Taco1 – Translational activator of cytochrome c oxidase 1 in Mus musculus [Q8K0Z7]

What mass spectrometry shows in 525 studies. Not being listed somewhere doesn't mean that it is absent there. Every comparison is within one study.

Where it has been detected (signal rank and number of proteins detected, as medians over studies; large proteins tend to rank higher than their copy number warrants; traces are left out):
- left atrium	#610 of 5300 (2 studies, 510 to 710)
- MIN6 cells	#820 of 8300 (1 study)
- left ventricle	#650 of 4700 (6 studies, 340 to 860)
- kidney tubules	#810 of 6100 (2 studies, 770 to 850)
- right atrium	#780 of 5500 (2 studies, 620 to 940)
- quadriceps muscle	#660 of 3100 (3 studies, 280 to 1400)
- right ventricle	#820 of 4800 (4 studies, 500 to 1000)
- heart	#720 of 3500 (34 studies, middle half 640 to 920)
- heart infarct border zone	#670 of 2900 (1 study)
- cardiomyocytes	#530 of 1800 (3 studies, 380 to 620)
- skeletal muscle fibers	#520 of 1700 (2 studies, 460 to 570)
- muscle-tendon junction	#750 of 3400 (1 study)
- brown adipose tissue	#870 of 4500 (10 studies, middle half 800 to 940)
- hepatoma cells	#1200 of 8600 (1 study)
- soleus muscle	#870 of 4200 (7 studies, 120 to 1200)
- diaphragm	#1100 of 6100 (1 study)
- rectus femoris muscle	#740 of 2700 (1 study)
- embryonic cerebral cortex	#1200 of 6200 (2 studies, 490 to 1800)
- heart left ventricle	#760 of 2500 (8 studies, middle half 430 to 860)
- extensor digitorum longus muscle	#950 of 3400 (2 studies, 850 to 1000)
- skeletal muscle	#1000 of 3500 (14 studies, middle half 800 to 1200)
- hepatocytes	#1300 of 5300 (4 studies, 990 to 2200)
- Y1 cells	#1100 of 3400 (1 study)
- primary hepatocytes	#1300 of 4900 (2 studies, 1000 to 1600)
- midbrain	#1300 of 5100 (1 study)
- pancreatic epithelial cells	#1400 of 5400 (1 study)
- gastrocnemius muscle	#1100 of 3400 (5 studies, 280 to 1200)
- intestinal epithelial cells	#1700 of 7300 (1 study)
- Purkinje cells	#1100 of 2600 (1 study)
- gastric epithelial cells	#1400 of 4400 (1 study)
- liver	#1500 of 5000 (80 studies, middle half 1300 to 2000)
- Neuro-2a cells	#1800 of 6900 (3 studies, 1600 to 2900)
- kidney	#1600 of 5100 (25 studies, middle half 1400 to 1700)
- adipose tissue	#1800 of 6500 (1 study)
- hippocampal neurons	#2000 of 7300 (2 studies, 1500 to 2400)
- primary myoblasts	#1600 of 5000 (2 studies, 1500 to 1800)
- intestinal organoids	#1700 of 5300 (2 studies, 1500 to 1900)
- intestine	#2100 of 7600 (3 studies, 1300 to 2900)
- subcutaneous adipose tissue	#2200 of 8700 (1 study)
- small intestine epithelium	#1500 of 4200 (2 studies, 1400 to 1700)
- colon epithelial cells	#1800 of 5800 (4 studies, 1400 to 3600)
- tibialis anterior muscle	#1100 of 2000 (3 studies, 1000 to 1100)
- dentate gyrus	#1700 of 4700 (1 study)
- colon epithelium (Mus musculus with Citrobacter rodentium)	#2000 of 6300 (1 study)
- triceps brachii muscle	#1100 of 2000 (1 study)
- jejunum	#1900 of 5400 (3 studies, 1400 to 3100)
- C2C12 myotubes	#1500 of 3700 (4 studies, 1100 to 2100)
- cortical cultures	#1700 of 4200 (1 study)
- J774A.1 cells	#2000 of 5900 (1 study)
- nucleus accumbens	#1900 of 5400 (1 study)
- neural stem cells	#2100 of 6500 (2 studies, 1500 to 2600)
- muscle	#1500 of 3500 (2 studies, 1300 to 1800)
- N9 microglia	#2100 of 6300 (1 study)
- RAW264.7 cells	#2000 of 5700 (2 studies, 1700 to 2200)
- astrocytes	#2200 of 6800 (2 studies, 2100 to 2200)
- bone marrow inflammatory monocytes	#2200 of 6700 (1 study)
- flexor digitorum brevis muscle	#1100 of 1700 (1 study)
- mIMCD-3 cells	#1900 of 5100 (2 studies, 1400 to 2400)
- tendon	#1600 of 3600 (1 study)
- thalamus	#2600 of 8800 (1 study)
- blood progenitor cells	#2500 of 8300 (1 study)
- visceral adipose tissue	#2600 of 8700 (1 study)
- BMA3.1A7 cells	#2100 of 5500 (1 study)
- stomach	#2500 of 7700 (3 studies, 1800 to 2900)
- mini-oocytes	#2200 of 6000 (1 study)
- colon	#2600 of 8200 (4 studies, 61 to 3200)
- 3T3-L1 adipocytes	#1300 of 2200 (1 study)
- glomerulus	#2100 of 5100 (4 studies, 1400 to 2800)
- bone marrow-derived dendritic cells	#1600 of 3200 (1 study)
- cortical cultures (Mus musculus with Human alphaherpesvirus 1)	#1900 of 4100 (1 study)
- cancer-associated fibroblasts	#2200 of 5500 (1 study)
- corpus callosum	#2100 of 5100 (2 studies, 1600 to 2600)
- large intestine	#2500 of 7300 (1 study)
- LM3 cells	#2200 of 5800 (1 study)
- AML12 cells	#2200 of 5600 (2 studies, 1500 to 3000)
- gonadal adipose tissue	#2400 of 6400 (1 study)
- primary neurons	#2800 of 9200 (1 study)
- gastruloids	#2100 of 5000 (1 study)
- retinal progenitor cells	#2100 of 4700 (1 study)
- CGR8 cells	#2300 of 6000 (1 study)
- mixed forebrain culture	#1800 of 3300 (1 study)
- pancreatic cancer cells	#2600 of 7100 (1 study)
- IMG microglial cells	#2700 of 7700 (2 studies, 2500 to 2900)
- NSC-34 cells	#2400 of 6300 (1 study)
- hypothalamus	#2400 of 6200 (6 studies, 1600 to 2900)
- B16-F10 cells	#2700 of 7400 (1 study)
- small intestine	#2400 of 6000 (2 studies, 2100 to 2700)
- cortex	#2300 of 5400 (2 studies, 1900 to 2700)
- Pfa1 embryonic fibroblasts	#1700 of 2800 (1 study)
- immortalized bone marrow-derived macrophages	#2100 of 4400 (5 studies, 1700 to 3000)
- cerebral cortex	#2600 of 6600 (9 studies, middle half 2100 to 3000)
- splenic red pulp macrophages	#2600 of 6400 (1 study)
- neuroblastoma tumor	#3000 of 8200 (2 studies, 2500 to 3600)
- forebrain excitatory neurons	#2300 of 4700 (1 study)
- hematopoietic progenitor cells	#2800 of 6600 (1 study)
- aorta	#2200 of 4200 (2 studies, 1800 to 2600)
- dorsal root ganglion	#3200 of 8800 (2 studies, 3200 to 3300)
- macrophages	#2500 of 5500 (2 studies, 2300 to 2800)
- brain	#2700 of 5900 (30 studies, middle half 2300 to 3100)
- iKras PDAC cells	#2500 of 5100 (1 study)
- thoracic aorta	#3100 of 7900 (1 study)
- activated CD4+ T cells	#2400 of 4600 (2 studies, 2300 to 2500)
- gonadal white adipocytes	#3000 of 7600 (1 study)
- proximal colon	#2700 of 5900 (1 study)
- prefrontal cortex	#2800 of 6200 (3 studies, 2700 to 3200)
- spinal cord stem cell cultures	#2500 of 4900 (1 study)
- naive CD4+ T cells	#2400 of 4500 (1 study)
- lymph node T cells	#3000 of 7000 (1 study)
- LLC cells	#2600 of 5500 (1 study)
- NCU10K cells	#2100 of 3600 (1 study)
- Hepa 1-6 cells	#3200 of 7800 (1 study)
- Hoxb8-derived macrophages	#2600 of 5100 (2 studies, 2400 to 2800)
- cardiac outflow tract	#2900 of 6200 (1 study)
- GT1-7 cells	#2200 of 3700 (1 study)
- C2C12 cells	#2900 of 6100 (2 studies, 2300 to 3400)
- lung tumor	#2700 of 5500 (1 study)
- hippocampus	#2600 of 4900 (25 studies, middle half 2200 to 3000)
- immortalized macrophages	#2600 of 4900 (1 study)
- back skin	#2200 of 3600 (1 study)
- brain endothelial cells	#2600 of 4900 (4 studies, 1900 to 3300)
- T cells	#3000 of 6100 (3 studies, 2500 to 3500)
- Hoxb8 progenitor cells	#2600 of 4800 (1 study)
- cytotoxic T cells	#3100 of 6700 (4 studies, 2700 to 4200)
- striatum	#3000 of 6100 (6 studies, 1500 to 4500)
- liver sinusoidal endothelial cells	#3100 of 6500 (1 study)
- pancreatic islets	#3200 of 7200 (4 studies, 2500 to 3600)
- cortical neurons (Mus musculus with West Nile virus)	#2700 of 4800 (1 study)
- E0771 cells	#3000 of 6000 (1 study)
- subcutaneous white adipose tissue	#3100 of 6100 (3 studies, 2500 to 3200)
- NIH-3T3 cells	#2900 of 5500 (4 studies, 2300 to 3200)
- spleen	#3600 of 8200 (6 studies, 2700 to 5500)
- neural retina	#3100 of 6200 (2 studies, 2700 to 3500)
- fibroblasts	#3200 of 6400 (2 studies, 2300 to 4000)
- embryo head	#3400 of 7400 (1 study)
- thymus	#3500 of 7800 (3 studies, 1800 to 3600)
- bone marrow-derived macrophages	#3200 of 6300 (5 studies, 2500 to 3900)
- cortical neurons	#3100 of 6000 (5 studies, 2400 to 4000)
- ovary	#3300 of 6900 (2 studies, 3000 to 3600)
- osteoclasts	#2400 of 3400 (1 study)
- CD8+ T cells	#3300 of 6800 (10 studies, middle half 2900 to 3700)
- epididymal white adipose tissue	#3200 of 6200 (3 studies, 2100 to 3400)
- pelvis	#3200 of 6100 (1 study)
- somites	#3500 of 7500 (1 study)
- cortico-hippocampal neurons	#2500 of 3800 (1 study)
- bone marrow pro/pre-B cells	#2600 of 4200 (1 study)
- cecum	#2600 of 4200 (1 study)
- bone marrow	#3600 of 7600 (2 studies, 2600 to 4500)
- naive CD8+ T cells	#2700 of 4300 (1 study)
- kidney medullary cells	#2700 of 4200 (1 study)
- paw skin	#3400 of 6900 (2 studies, 2700 to 4100)
- retina	#2800 of 4800 (7 studies, 2000 to 4300)
- γδT17 cells	#3200 of 6100 (1 study)
- forearm bone	#3300 of 6400 (1 study)
- cortical astrocytes	#3400 of 6500 (1 study)
- cerebellum	#3400 of 6600 (5 studies, 2600 to 3900)
- anterior presomitic mesoderm	#3600 of 7500 (1 study)
- circle of Willis	#2700 of 4000 (1 study)
- liver-recruited macrophages	#2900 of 4600 (1 study)
- Ba/F3 cells	#3200 of 5700 (1 study)
- embryonic stem cells	#3200 of 5600 (17 studies, middle half 2900 to 3500)
- blastocyst	#3100 of 5200 (2 studies, 2100 to 4000)
- fetal liver HSPCs	#2600 of 3800 (1 study)
- B cells	#3600 of 7000 (2 studies, 3200 to 4000)
- AML cells	#3200 of 5600 (1 study)
- B16 cells	#3200 of 5600 (1 study)
- bEnd.3 cells	#3200 of 5300 (2 studies, 2800 to 3500)
- marginal zone B cells	#3100 of 4900 (1 study)
- splenic marginal zone B cells	#3100 of 4900 (1 study)
- distal colon	#3400 of 6000 (1 study)
- activated splenocytes	#3100 of 5000 (1 study)
- cultured hippocampal neurons	#2900 of 4400 (1 study)
- round spermatids	#3700 of 7000 (1 study)
- microglia	#3600 of 6700 (4 studies, 3200 to 5400)
- pancreas	#3800 of 7400 (2 studies, 3300 to 4300)
- posterior presomitic mesoderm	#3800 of 7400 (1 study)
- spinal cord neural stem cells	#3300 of 5400 (1 study)
- lung	#3900 of 7400 (8 studies, middle half 3700 to 4500)
- embryo	#3400 of 5700 (1 study)
- pluripotent stem cells	#3800 of 7000 (1 study)
- embryonic fibroblasts	#3800 of 6700 (15 studies, middle half 3100 to 4400)
- femur	#3600 of 6200 (1 study)
- muscle stem cells	#3800 of 6900 (1 study)
- activated B cells	#4100 of 7800 (2 studies, 3400 to 4700)
- CD4+ T cells	#3900 of 7100 (7 studies, 2100 to 4200)
- podocytes	#4100 of 7400 (1 study)
- cultured microglia	#4000 of 7000 (1 study)
- colon (Mus musculus with Citrobacter rodentium)	#3300 of 4700 (1 study)
- peritoneal mast cells	#3300 of 4700 (1 study)
- mast cells	#3900 of 6600 (1 study)
- ileum	#3700 of 6100 (1 study)
- spermatogonia	#4100 of 7300 (1 study)
- sciatic nerve	#4000 of 7000 (3 studies, 3900 to 4900)
- neocortex	#3500 of 5100 (1 study)
- spleen B cells	#3700 of 5900 (2 studies, 3400 to 4100)
- MH22a cells	#3800 of 6300 (1 study)
- Th17 cells	#3800 of 6000 (1 study)
- glomeruli	#4800 of 9700 (1 study)
- frontal cortex	#3600 of 5400 (2 studies, 2800 to 4400)
- small cell lung cancer cells	#3700 of 5700 (1 study)
- testis	#4600 of 8400 (3 studies, 4400 to 6400)
- tenocytes	#4000 of 6200 (1 study)
- lung adenocarcinoma cells	#3800 of 5500 (1 study)
- kidney glomerulus	#4900 of 8800 (1 study)
- blood myeloid cells	#4100 of 6000 (1 study)
- BV-2 cells	#4100 of 6200 (3 studies, 2400 to 4200)
- ML-1 cells	#4400 of 7000 (1 study)
- Th2 cells	#4500 of 7200 (2 studies, 3900 to 5000)
- spermatocytes	#4500 of 7000 (1 study)
- spinal cord macrophages	#4900 of 8400 (1 study)
- forebrain	#4700 of 7600 (1 study)

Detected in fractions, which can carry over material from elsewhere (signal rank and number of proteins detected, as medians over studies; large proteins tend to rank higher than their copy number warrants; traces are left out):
- brown adipocytes, mitochondria	#280 of 3200 (1 study)
- skeletal muscle, mitochondria	#230 of 1000 (1 study)
- heart, mitochondria	#270 of 1300 (5 studies, 130 to 350)
- liver, nuclear extract	#670 of 6500 (1 study)
- kidney, nuclear extract	#720 of 7200 (1 study)
- heart, membranes	#670 of 4900 (1 study)
- small intestinal epithelial cells, membranes	#790 of 6400 (1 study)
- heart, decellularized extracellular matrix	#520 of 2600 (1 study)
- brown adipose tissue, mitochondria	#400 of 1500 (3 studies, 280 to 580)
- heart left ventricle, soluble fraction	#800 of 5500 (1 study)
- kidney, mitochondria	#440 of 1600 (1 study)
- skeletal muscle, soluble fraction	#680 of 3100 (1 study)
- liver, mitochondria	#580 of 2200 (3 studies, 440 to 600)
- hippocampus, synaptosomes	#680 of 2400 (1 study)
- hepatic stellate cells, membranes	#960 of 3900 (1 study)
- brain, mitochondria	#910 of 3100 (1 study)
- liver, cytoplasm	#1500 of 6600 (1 study)
- brain and spinal cord, myelin	#1300 of 4400 (1 study)
- bone marrow, membranes	#2100 of 8500 (1 study)

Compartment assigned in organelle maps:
- mitochondrion	cortical neurons, primary neurons, liver, E14TG2a cells

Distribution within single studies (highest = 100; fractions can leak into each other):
- heart mitochondria 100, brown adipose tissue mitochondria 86, liver mitochondria 64, kidney mitochondria 50
- left ventricle 100, right ventricle 97, left atrium 45, right atrium 33
- kidney 100, liver 70, brain 49
- kidney 100, lung 14, thymus 10, spleen 4
- skeletal muscle 100, muscle-tendon junction 84, tendon 27
- BV-2 cells 100, microglia 52, cultured microglia 29
- kidney 100, liver 97, brain 47
- heart 100, skeletal muscle 48, liver 33, kidney 29, down to lung 8
- paw skin 100, dorsal root ganglion 81, dorsal spinal cord 72, sciatic nerve 48
- fractions of 4T1 cells: motile vesicles 100, blebbisomes 83, 2800 g pellet 19, large extracellular vesicles 9, down to small extracellular vesicles 2

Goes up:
- LPS + IL-4 stimulation vs naive [primary B cells from mouse lymph nodes, activated in culture]: 2.2-fold (n=3)
- anti-IgM + anti-CD40 (40 h) vs naive [B cells purified from lymph nodes of adult C57BL/6 mice]: 1.5-fold (n=3)
- voluntary wheel running vs sedentary, male mice at ZT4 [biceps femoris muscle of young mice]: 1.6-fold (n=3)
- voluntary wheel running vs sedentary, female mice at ZT4 [biceps femoris muscle of young mice]: 1.5-fold (n=3)
- voluntary wheel running vs sedentary, female mice at ZT16 [biceps femoris muscle of young mice]: 1.5-fold (n=3)
- cold (6 °C) for 7 days vs thermoneutrality (30 °C) [crude mitochondrial fraction from brown adipose tissue of adult mice]: 1.7-fold (n=3)
- 12 weeks high-fat diet vs chow diet, in wild type [brown adipose tissue of mice]: 1.8-fold (n=4)
- CD3/CD28 stimulation for 48 h vs not stimulated, Foxk1 knockout [CD8+ T cells from wild-type mice]: 1.6-fold (n=4)
- Clpp knockout vs control, both with non-targeting siRNA [immortalized mouse embryonic fibroblasts]: quantified only in CLPP KO (n=3)
- COX10 knockout vs wild type [gastrocnemius muscle of adult male mice]: 2-fold (n=3)
- Ssbp1 knockout vs control [ultrapure mitochondria isolated from hearts of 17-week-old mice]: 1.3-fold (n=5)
- cardiac-specific Cox10 knockout vs wild type [heart of young mice]: 1.3-fold (n=5)
- Foxn1 overexpression vs GFP control, both in hypoxia [cultured mouse keratinocytes co-cultured with dermal fibroblasts]: 1.5-fold
- 4 weeks vs 1 week of age [kidney of C57BL/6J mice]: 2-fold (n=10)
- liver-specific Lonp1 knockout vs wild type [liver of mice]: 1.7-fold (n=3)
- p62 T352A knock-in vs p62 wild type, both with hepatocyte Atg7 knockout [cytoplasmic fraction of livers from 3-month-old C57BL/6 mice]: 1.6-fold
- IL-4 and IL-33 vs untreated [cultured primary mouse mast cells]: 1.5-fold (n=4)
- 4F mini-oocytes (day 21) vs in vivo fully grown oocytes [oocyte-like cells (mini-oocytes) induced in culture from mouse embryonic stem cells vs fully grown oocytes collected from ovaries of mice]: 6.7-fold (n=3)
- 8F mini-oocytes (day 21) vs in vivo fully grown oocytes [oocyte-like cells (mini-oocytes) induced in culture from mouse embryonic stem cells vs fully grown oocytes collected from ovaries of mice]: 5.6-fold (n=3)
- beta-cell Vps41 knockout vs floxed control [pancreatic islets of female mice]: 1.6-fold (n=3)
- 24 h 2D culture of primary hepatocytes vs whole liver [primary hepatocytes isolated from liver of adult male C57BL/6NTac mice and 2D-cultured vs liver of adult male C57BL/6NTac mice]: 1.5-fold (n=8)
- zygotene vs leptotene spermatocytes [sorted male germ cells from mouse testis]: 1.9-fold (n=3)
- cold (5 °C) vs thermoneutral (30 °C), 3 weeks [subcutaneous white adipose tissue of male C57BL/6J mice]: 4.3-fold (n=5)
- exercise training vs sedentary [triceps muscle of mice]: 1.8-fold (n=5)

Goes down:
- Lactobacillus reuteri lysate vs untreated, day 8 of differentiation [3T3-L1 adipocytes differentiated in culture]: 1.8-fold (n=4)
- DSS colitis day 10 vs healthy [decellularized extracellular matrix of colon from mice]: 3.6-fold (n=5)
- 48 h vs 0 h [mouse embryonic stem cell-derived gastruloids]: 1.6-fold (n=3)
- Bud23 knockout (Mck-Cre) vs Cre-negative littermate control [hearts of 26-day-old Bud23 fl/fl mice]: 1.7-fold (n=3)
- heterozygous Chchd10 mutant knock-in vs wild type [heart tissue of mice]: 1.4-fold (n=4)
- Rbm20 P635L knock-in vs wild type [NP-40 soluble fraction of left ventricles of 14-17 week old mice]: 1.4-fold (n=6)
- Rbm20 R636Q knock-in vs wild type [NP-40 soluble fraction of left ventricles of 14-17 week old mice]: 1.6-fold (n=6)
- day 4 neutrophils vs day 0 progenitors, control cells [neutrophils differentiated from mouse Hoxb8 cells for 4 days vs mouse Hoxb8 cell-derived progenitors, before differentiation]: quantified only in d0 control (n=3)
- Pam3CSK4 priming then transfected Kdo2-lipid A vs untreated [immortalized bone-marrow-derived macrophages from mice]: 3-fold (n=3)
- unilateral ureteral obstruction vs sham operation [kidney of adult mice]: 4.1-fold (n=5)
- advanced NASH (fibrotic) vs normal [liver of mice]: 1.5-fold (n=8)
- hepatocyte-specific Atg7 knockout vs control [cytoplasmic fraction of livers from 3-month-old C57BL/6 mice]: 1.6-fold
- postnatal day 5 vs day 2 [oocytes isolated from mouse ovaries]: 2.5-fold (n=6)
- postnatal day 10 vs day 5 [oocytes isolated from mouse ovaries]: 1.5-fold (n=6)
- Pkp2 conditional knockout vs control [right ventricle of mice]: 1.4-fold (n=5)

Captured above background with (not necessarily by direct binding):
- UV cross-linked vs non-cross-linked, wild type [RNA-bound peptides from brain cells of 12-week-old wild-type and R6/2 Huntington's disease model mice]: 11-fold (n=5)
- UV cross-linked vs non-cross-linked, R6/2 model [RNA-bound peptides from brain cells of 12-week-old wild-type and R6/2 Huntington's disease model mice]: 14-fold (n=5)
- CLOCK pull-down vs IgG control, ZT7 [chromatin immunoprecipitates from formaldehyde-crosslinked lung of C57BL/6N mice]: quantified only in CLOCK ZT7 (n=3)
- SSBP1 antibody vs PABPC1 antibody [antibody-guided proximity-labeling pull-downs from mouse RAW264.7 macrophage cells]: 5-fold (n=3)

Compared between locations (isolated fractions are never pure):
- MoVes vs small EVs [extracellular vesicles from mouse 4T1 breast cancer cells]: 46-fold higher (n=3)
- MoVes vs large EVs [extracellular vesicles from mouse 4T1 breast cancer cells]: 9.4-fold higher (n=3)
- heart vs skeletal muscle mitochondria, fed [Mus musculus mitochondria]: 1.9-fold lower (n=5)
- kidney vs brain [Mus musculus]: 2-fold higher (n=2)
- kidney vs brain [Mus musculus]: 2.1-fold higher (n=2)
- left atrium vs left ventricle [heart tissue of mice]: 2-fold lower (n=3)
- liver vs heart [Mus musculus mitochondria]: 1.5-fold lower (n=5)
- liver vs brain [Mus musculus]: 1.4-fold higher (n=2)
- liver vs brain [Mus musculus]: 2-fold higher (n=2)
- lung vs kidney [Mus musculus]: 8-fold lower (n=3)
- lung vs liver, ZT7 [Mus musculus nuclear extract]: 4.1-fold lower (n=3)
- lung vs liver, ZT10 [Mus musculus nuclear extract]: 6.3-fold lower (n=3)
- nucleus vs whole cell input [mouse neural stem cells]: 1.9-fold lower (n=4)
- right atrium vs right ventricle [heart tissue of mice]: 2.9-fold lower (n=3)
- tendon vs central muscle [soleus muscle of mice, dissected into parts]: 3.8-fold lower (n=4)
- tendon vs muscle-tendon junction [soleus muscle of mice, dissected into parts]: 3.4-fold lower (n=4)
- thymus vs spleen [Mus musculus]: 2.3-fold higher (n=3)